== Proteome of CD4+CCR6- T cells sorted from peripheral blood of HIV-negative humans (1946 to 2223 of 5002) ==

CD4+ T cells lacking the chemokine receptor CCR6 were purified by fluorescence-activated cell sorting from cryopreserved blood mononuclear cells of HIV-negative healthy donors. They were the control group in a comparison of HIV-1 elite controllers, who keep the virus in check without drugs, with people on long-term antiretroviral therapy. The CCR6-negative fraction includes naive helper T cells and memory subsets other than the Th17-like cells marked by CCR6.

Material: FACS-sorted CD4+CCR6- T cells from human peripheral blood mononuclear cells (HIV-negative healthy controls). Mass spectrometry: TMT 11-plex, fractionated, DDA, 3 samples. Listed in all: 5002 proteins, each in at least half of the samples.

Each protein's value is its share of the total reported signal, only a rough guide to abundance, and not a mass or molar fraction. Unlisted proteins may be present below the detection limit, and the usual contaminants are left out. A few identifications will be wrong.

NUP37 (Nucleoporin Nup37): 71 ppm; DLGAP4 (Disks large-associated protein 4): 70 ppm; RCN1 (Reticulocalbin-1): 70 ppm; RAP2B (Ras-related protein Rap-2b): 70 ppm; SNX3 (Sorting nexin-3): 70 ppm; DAG1 (Dystroglycan 1): 70 ppm; USP48 (Ubiquitin carboxyl-terminal hydrolase 48): 70 ppm; MOB2 (MOB kinase activator 2): 70 ppm; UBASH3A (Ubiquitin-associated and SH3 domain-containing protein A): 70 ppm; IRAK4 (Interleukin-1 receptor-associated kinase 4): 70 ppm; PLRG1 (Pleiotropic regulator 1): 70 ppm; SP100 (Nuclear autoantigen Sp-100): 70 ppm; KRR1 (KRR1 small subunit processome component homolog): 70 ppm.
HSD17B11 (Estradiol 17-beta-dehydrogenase 11): 70 ppm; KLC1 (Kinesin light chain 1): 70 ppm; DDT (D-dopachrome decarboxylase): 70 ppm; PITHD1 (PITH domain-containing protein 1): 70 ppm; PANK4 (4'-phosphopantetheine phosphatase): 70 ppm; GGCT (Gamma-glutamylcyclotransferase): 69 ppm; METTL3 (N(6)-adenosine-methyltransferase catalytic subunit METTL3): 69 ppm; PPIE (Peptidyl-prolyl cis-trans isomerase E): 69 ppm; CTSH (Pro-cathepsin H): 69 ppm; ZMPSTE24 (CAAX prenyl protease 1 homolog): 69 ppm; RTCA (RNA 3'-terminal phosphate cyclase): 69 ppm; C11orf54 (Ester hydrolase C11orf54): 69 ppm; ADPRS (ADP-ribosylhydrolase ARH3): 69 ppm.
ILKAP (Integrin-linked kinase-associated serine/threonine phosphatase 2C): 69 ppm; STRIP1 (Striatin-interacting protein 1): 69 ppm; DENND2D (DENN domain-containing protein 2D): 69 ppm; DBR1 (Lariat debranching enzyme): 69 ppm; PCID2 (PCI domain-containing protein 2): 69 ppm; SUPV3L1 (ATP-dependent RNA helicase SUPV3L1, mitochondrial): 69 ppm; DOCK9 (Dedicator of cytokinesis protein 9): 69 ppm; ELP1 (Elongator complex protein 1): 69 ppm; EIF4E (Eukaryotic translation initiation factor 4E): 69 ppm; PTPRJ (Receptor-type tyrosine-protein phosphatase eta): 69 ppm; PPP4R2 (Serine/threonine-protein phosphatase 4 regulatory subunit 2): 69 ppm; RAP1GDS1 (Rap1 GTPase-GDP dissociation stimulator 1): 68 ppm; RBMXL1 (RNA binding motif protein, X-linked-like-1): 68 ppm.
PLCB2 (1-phosphatidylinositol 4,5-bisphosphate phosphodiesterase beta-2): 68 ppm; TFG (Protein TFG): 68 ppm; NOP10 (H/ACA ribonucleoprotein complex subunit 3): 68 ppm; PELP1 (Proline-, glutamic acid- and leucine-rich protein 1): 68 ppm; TMEM209 (Transmembrane protein 209): 68 ppm; GIT1 (ARF GTPase-activating protein GIT1): 68 ppm; ASH2L (Set1/Ash2 histone methyltransferase complex subunit ASH2): 68 ppm; ADAM10 (Disintegrin and metalloproteinase domain-containing protein 10): 68 ppm; COA6 (Cytochrome c oxidase assembly factor 6 homolog): 68 ppm; VAPB (Vesicle-associated membrane protein-associated protein B/C): 68 ppm; CNPY3 (Protein canopy homolog 3): 68 ppm; NAPG (Gamma-soluble NSF attachment protein): 67 ppm; UTP14A (U3 small nucleolar RNA-associated protein 14 homolog A): 67 ppm.
ZC3H11A (Zinc finger CCCH domain-containing protein 11A): 67 ppm; LIPA (Lysosomal acid lipase/cholesteryl ester hydrolase): 67 ppm; NEDD8 (Ubiquitin-like protein NEDD8): 67 ppm; PGRMC2 (Membrane-associated progesterone receptor component 2): 67 ppm; NT5DC1 (5'-nucleotidase domain-containing protein 1): 67 ppm; H1-3 (Histone H1.3): 67 ppm; ACAA1 (3-ketoacyl-CoA thiolase, peroxisomal): 67 ppm; HEXA (Beta-hexosaminidase subunit alpha): 66 ppm; TRAPPC3 (Trafficking protein particle complex subunit 3): 66 ppm; PPT1 (Palmitoyl-protein thioesterase 1): 66 ppm; CDC73 (Parafibromin): 66 ppm; ATP5IF1 (ATPase inhibitor, mitochondrial): 66 ppm; TACC1 (Transforming acidic coiled-coil-containing protein 1): 66 ppm.
NOL7 (U3 small nucleolar RNA-associated protein NOL7): 66 ppm; THEMIS2 (Protein THEMIS2): 66 ppm; RNASEH2A (Ribonuclease H2 subunit A): 66 ppm; RAB3GAP1 (Rab3 GTPase-activating protein catalytic subunit): 65 ppm; UBASH3B (Ubiquitin-associated and SH3 domain-containing protein B): 65 ppm; ATP5MF (ATP synthase F(0) complex subunit f, mitochondrial): 65 ppm; YKT6 (Synaptobrevin homolog YKT6): 65 ppm; LY75 (Lymphocyte antigen 75): 65 ppm; SUMO1 (Small ubiquitin-related modifier 1): 65 ppm; BSG (Basigin): 65 ppm, detected in 2 of 3; FAM50A (Protein FAM50A): 65 ppm; CHMP5 (Charged multivesicular body protein 5): 65 ppm; SMARCD2 (SWI/SNF-related matrix-associated actin-dependent regulator of chromatin subfamily D member 2): 65 ppm.
PREX1 (Phosphatidylinositol 3,4,5-trisphosphate-dependent Rac exchanger 1 protein): 65 ppm; CHMP4A (Charged multivesicular body protein 4a): 64 ppm; WDR3 (WD repeat-containing protein 3): 64 ppm; RASA2 (Ras GTPase-activating protein 2): 64 ppm; PDXK (Pyridoxal kinase): 64 ppm; NDUFA11 (NADH dehydrogenase [ubiquinone] 1 alpha subcomplex subunit 11): 64 ppm; MICAL1 ([F-actin]-monooxygenase MICAL1): 64 ppm; NME1 (Nucleoside diphosphate kinase A): 64 ppm; INTS13 (Integrator complex subunit 13): 64 ppm; AGAP2 (Arf-GAP with GTPase, ANK repeat and PH domain-containing protein 2): 64 ppm; BLVRB (Flavin reductase (NADPH)): 64 ppm; RICTOR (Rapamycin-insensitive companion of mTOR): 64 ppm; LIG3 (DNA ligase 3): 64 ppm.
PRKCH (Protein kinase C eta type): 64 ppm; AGO1 (Protein argonaute-1): 64 ppm; PPP2R1B (Serine/threonine-protein phosphatase 2A 65 kDa regulatory subunit A beta isoform): 64 ppm; LTBP1 (Latent-transforming growth factor beta-binding protein 1): 63 ppm; RRS1 (Ribosome biogenesis regulatory protein homolog): 63 ppm; DDB2 (DNA damage-binding protein 2): 63 ppm; PRKRA (Interferon-inducible double-stranded RNA-dependent protein kinase activator A): 63 ppm; LRRC59 (Leucine-rich repeat-containing protein 59): 63 ppm; PAPOLA (Poly(A) polymerase alpha): 63 ppm; ARL6IP4 (ADP-ribosylation factor-like protein 6-interacting protein 4): 63 ppm; LACTB (Serine beta-lactamase-like protein LACTB, mitochondrial): 63 ppm; RBM27 (RNA-binding protein 27): 63 ppm; RBM26 (RNA-binding protein 26): 63 ppm.
RFC4 (Replication factor C subunit 4): 63 ppm; ABI1 (Abl interactor 1): 63 ppm; EVI2B (Protein EVI2B): 63 ppm; PMPCA (Mitochondrial-processing peptidase subunit alpha): 63 ppm; PARP10 (Protein mono-ADP-ribosyltransferase PARP10): 63 ppm; MCTS1 (Malignant T-cell-amplified sequence 1): 63 ppm; CCDC12 (Coiled-coil domain-containing protein 12): 63 ppm; HDDC3 (Guanosine-3',5'-bis(diphosphate) 3'-pyrophosphohydrolase MESH1): 63 ppm; HDAC2 (Histone deacetylase 2): 62 ppm; DGKZ (Diacylglycerol kinase zeta): 62 ppm; SCAF11 (Protein SCAF11): 62 ppm; DPY30 (Protein dpy-30 homolog): 62 ppm; GATAD2B (Transcriptional repressor p66-beta): 62 ppm.
PPP2CA (Serine/threonine-protein phosphatase 2A catalytic subunit alpha isoform): 62 ppm; FYTTD1 (UAP56-interacting factor): 62 ppm; DENR (Density-regulated protein): 62 ppm; NRF1 (Nuclear respiratory factor 1): 62 ppm; CD74 (HLA class II histocompatibility antigen gamma chain): 62 ppm; DTYMK (Thymidylate kinase): 62 ppm; DCUN1D1 (DCN1-like protein 1): 62 ppm; WDR18 (WD repeat-containing protein 18): 62 ppm; CSNK2A2 (Casein kinase II subunit alpha'): 62 ppm; MYCBP (c-Myc-binding protein): 62 ppm; PPME1 (Protein phosphatase methylesterase 1): 62 ppm; PRDX4 (Peroxiredoxin-4): 62 ppm; ADGRE5 (Adhesion G protein-coupled receptor E5): 62 ppm.
NUCB2 (Nucleobindin-2): 61 ppm; SMARCB1 (SWI/SNF-related matrix-associated actin-dependent regulator of chromatin subfamily B member 1): 61 ppm; ALDH3A2 (Aldehyde dehydrogenase family 3 member A2): 61 ppm; DCTN4 (Dynactin subunit 4): 61 ppm; SH3GL1 (Endophilin-A2): 61 ppm; CES1 (Liver carboxylesterase 1): 61 ppm; TRPV2 (Transient receptor potential cation channel subfamily V member 2): 61 ppm; RAB21 (Ras-related protein Rab-21): 61 ppm; TACC3 (Transforming acidic coiled-coil-containing protein 3): 61 ppm; UBE2L6 (Ubiquitin/ISG15-conjugating enzyme E2 L6): 61 ppm; PSMF1 (Proteasome inhibitor PI31 subunit): 61 ppm; RAB22A (Ras-related protein Rab-22A): 61 ppm; ADNP (Activity-dependent neuroprotector homeobox protein): 61 ppm.
HDHD2 (Haloacid dehalogenase-like hydrolase domain-containing protein 2): 61 ppm; PIP4K2C (Phosphatidylinositol 5-phosphate 4-kinase type-2 gamma): 61 ppm; UCHL3 (Ubiquitin carboxyl-terminal hydrolase isozyme L3): 61 ppm; FDXR (NADPH:adrenodoxin oxidoreductase, mitochondrial): 61 ppm; SF3B5 (Splicing factor 3B subunit 5): 61 ppm; UQCRQ (Cytochrome b-c1 complex subunit 8): 61 ppm; DDX41 (Probable ATP-dependent RNA helicase DDX41): 60 ppm; PHIP (PH-interacting protein): 60 ppm; RAB6A (Ras-related protein Rab-6A): 60 ppm; DR1 (Protein Dr1): 60 ppm; ELMO2 (Engulfment and cell motility protein 2): 60 ppm; NFYC (Nuclear transcription factor Y subunit gamma): 60 ppm; RBM3 (RNA-binding protein 3): 60 ppm.
BCCIP (BRCA2 and CDKN1A-interacting protein): 60 ppm; UFM1 (Ubiquitin-fold modifier 1): 60 ppm; TXNRD2 (Thioredoxin reductase 2, mitochondrial): 60 ppm; APOBEC3C (DNA dC->dU-editing enzyme APOBEC-3C): 60 ppm; PPP2R5D (Serine/threonine-protein phosphatase 2A 56 kDa regulatory subunit delta isoform): 60 ppm; NMT2 (Glycylpeptide N-tetradecanoyltransferase 2): 60 ppm; DCAF7 (DDB1- and CUL4-associated factor 7): 60 ppm; CUTC (Copper homeostasis protein cutC homolog): 60 ppm; PFAS (Phosphoribosylformylglycinamidine synthase): 59 ppm; POLR2C (DNA-directed RNA polymerase II subunit RPB3): 59 ppm; SLK (STE20-like serine/threonine-protein kinase): 59 ppm; CTTN (Src substrate cortactin): 59 ppm; SEC16A (Protein transport protein Sec16A): 59 ppm.
NDUFB1 (NADH dehydrogenase [ubiquinone] 1 beta subcomplex subunit 1): 59 ppm; SYMPK (Symplekin): 59 ppm; ATP5F1EP2 (ATP synthase subunit epsilon-like protein, mitochondrial): 59 ppm; MEAF6 (Chromatin modification-related protein MEAF6): 59 ppm; CTDP1 (RNA polymerase II subunit A C-terminal domain phosphatase): 59 ppm; TNPO3 (Transportin-3): 59 ppm; CD9 (CD9 antigen): 59 ppm; MYG1 (MYG1 exonuclease): 59 ppm; SCYL2 (SCY1-like protein 2): 59 ppm; BRK1 (Protein BRICK1): 59 ppm; WDR43 (WD repeat-containing protein 43): 58 ppm; NUP62 (Nuclear pore glycoprotein p62): 58 ppm; NOL6 (Nucleolar protein 6): 58 ppm.
ABCF3 (ATP-binding cassette sub-family F member 3): 58 ppm; SHC1 (SHC-transforming protein 1): 58 ppm; H2BC20P (Putative histone H2B type 2-C): 58 ppm; GRAP (GRB2-related adapter protein): 58 ppm; NDUFB6 (NADH dehydrogenase [ubiquinone] 1 beta subcomplex subunit 6): 58 ppm; DIMT1 (Dimethyladenosine transferase): 58 ppm; LUC7L3 (Luc7-like protein 3): 58 ppm; ABCF2 (ATP-binding cassette sub-family F member 2): 58 ppm; WASHC5 (WASH complex subunit 5): 57 ppm; PNKP (Bifunctional polynucleotide phosphatase/kinase): 57 ppm; NMI (N-myc-interactor): 57 ppm; HLA-DRA (HLA class II histocompatibility antigen, DR alpha chain): 57 ppm; TMED2 (Transmembrane emp24 domain-containing protein 2): 57 ppm.
ARMC8 (Armadillo repeat-containing protein 8): 57 ppm; ZNF22 (Zinc finger protein 22): 57 ppm; DENND4C (DENN domain-containing protein 4C): 57 ppm; CNK3/IPCEF1 (CNK3/IPCEF1 fusion protein): 57 ppm; PRKAA1 (5'-AMP-activated protein kinase catalytic subunit alpha-1): 57 ppm; PHPT1 (14 kDa phosphohistidine phosphatase): 57 ppm; UBE2O ((E3-independent) E2 ubiquitin-conjugating enzyme): 57 ppm; CYTH1 (Cytohesin-1): 57 ppm; ACAD9 (Complex I assembly factor ACAD9, mitochondrial): 57 ppm; PQBP1 (Polyglutamine-binding protein 1): 57 ppm; NIT1 (Deaminated glutathione amidase): 57 ppm; TRANK1 (TPR and ankyrin repeat-containing protein 1): 57 ppm; ARRB2 (Beta-arrestin-2): 57 ppm.
RIPK1 (Receptor-interacting serine/threonine-protein kinase 1): 57 ppm; GLRX5 (Glutaredoxin-related protein 5, mitochondrial): 57 ppm; SAP18 (Histone deacetylase complex subunit SAP18): 57 ppm; CIAPIN1 (Anamorsin): 57 ppm; SELENOF (Selenoprotein F): 57 ppm; AASDHPPT (L-aminoadipate-semialdehyde dehydrogenase-phosphopantetheinyl transferase): 57 ppm; DNAJC11 (DnaJ homolog subfamily C member 11): 56 ppm; PLVAP (Plasmalemma vesicle-associated protein): 56 ppm; TRIR (Telomerase RNA component interacting RNase): 56 ppm; SNX27 (Sorting nexin-27): 56 ppm; UBA5 (Ubiquitin-like modifier-activating enzyme 5): 56 ppm; CUL5 (Cullin-5): 56 ppm; DGUOK (Deoxyguanosine kinase, mitochondrial): 56 ppm.
DHX38 (Pre-mRNA-splicing factor ATP-dependent RNA helicase PRP16): 56 ppm; MRPS31 (Small ribosomal subunit protein mS31): 56 ppm; ZNF638 (Zinc finger protein 638): 56 ppm; TM9SF4 (Transmembrane 9 superfamily member 4): 56 ppm; PAFAH1B2 (Platelet-activating factor acetylhydrolase IB subunit alpha2): 56 ppm; PGAM5 (Serine/threonine-protein phosphatase PGAM5, mitochondrial): 56 ppm; CAMK1D (Calcium/calmodulin-dependent protein kinase type 1D): 56 ppm; SORL1 (Sortilin-related receptor): 56 ppm; YARS2 (Tyrosine--tRNA ligase, mitochondrial): 56 ppm; FMOD (Fibromodulin): 56 ppm; PURB (Transcriptional regulator protein Pur-beta): 56 ppm; PPP6R3 (Serine/threonine-protein phosphatase 6 regulatory subunit 3): 56 ppm; FAM3C (Protein FAM3C): 55 ppm.
CNTN1 (Contactin-1): 55 ppm; RGS19 (Regulator of G-protein signaling 19): 55 ppm; RDH11 (Retinol dehydrogenase 11): 55 ppm; ACYP1 (Acylphosphatase-1): 55 ppm; COL2A1 (Collagen alpha-1(II) chain): 55 ppm; MSI2 (RNA-binding protein Musashi homolog 2): 55 ppm; BOP1 (Ribosome biogenesis protein BOP1): 55 ppm; PTPN23 (Tyrosine-protein phosphatase non-receptor type 23): 55 ppm; TIMM8A (Mitochondrial import inner membrane translocase subunit Tim8 A): 55 ppm; LAMTOR1 (Ragulator complex protein LAMTOR1): 55 ppm; NIFK (MKI67 FHA domain-interacting nucleolar phosphoprotein): 55 ppm; MAGT1 (Dolichyl-diphosphooligosaccharide--protein glycosyltransferase subunit MAGT1): 55 ppm; CDH6 (Cadherin-6): 55 ppm.
ACSL5 (Long-chain-fatty-acid--CoA ligase 5): 55 ppm; GALT (Galactose-1-phosphate uridylyltransferase): 55 ppm; PPP4R3A (Serine/threonine-protein phosphatase 4 regulatory subunit 3A): 55 ppm; NCAM1 (Neural cell adhesion molecule 1): 55 ppm; M6PR (Cation-dependent mannose-6-phosphate receptor): 55 ppm; H1-2 (Histone H1.2): 55 ppm; EXOC7 (Exocyst complex component 7): 55 ppm; NDUFS4 (NADH dehydrogenase [ubiquinone] iron-sulfur protein 4, mitochondrial): 54 ppm; ARAP1 (Arf-GAP with Rho-GAP domain, ANK repeat and PH domain-containing protein 1): 54 ppm; TNFAIP8L2 (Tumor necrosis factor alpha-induced protein 8-like protein 2): 54 ppm; SNRPE (Small nuclear ribonucleoprotein E): 54 ppm; STX4 (Syntaxin-4): 54 ppm; NTPCR (Cancer-related nucleoside-triphosphatase): 54 ppm.
PEF1 (Peflin): 54 ppm; DNAJC3 (DnaJ homolog subfamily C member 3): 54 ppm; FXR1 (RNA-binding protein FXR1): 54 ppm; HDGFL3 (Hepatoma-derived growth factor-related protein 3): 54 ppm; CACNA2D1 (Voltage-dependent calcium channel subunit alpha-2/delta-1): 54 ppm; PHF1 (PHD finger protein 1): 54 ppm; POGZ (Pogo transposable element with ZNF domain): 54 ppm; USP10 (Ubiquitin carboxyl-terminal hydrolase 10): 54 ppm; AHCTF1 (Protein ELYS): 54 ppm; TSPAN14 (Tetraspanin-14): 54 ppm; LGALS3BP (Galectin-3-binding protein): 54 ppm; AKT1 (RAC-alpha serine/threonine-protein kinase): 54 ppm; GAPVD1 (GTPase-activating protein and VPS9 domain-containing protein 1): 54 ppm.
SEC63 (Translocation protein SEC63 homolog): 54 ppm; APOC2 (Apolipoprotein C-II): 54 ppm; CTR9 (RNA polymerase-associated protein CTR9 homolog): 54 ppm; AKAP8 (A-kinase anchor protein 8): 54 ppm; IKBKG (NF-kappa-B essential modulator): 53 ppm.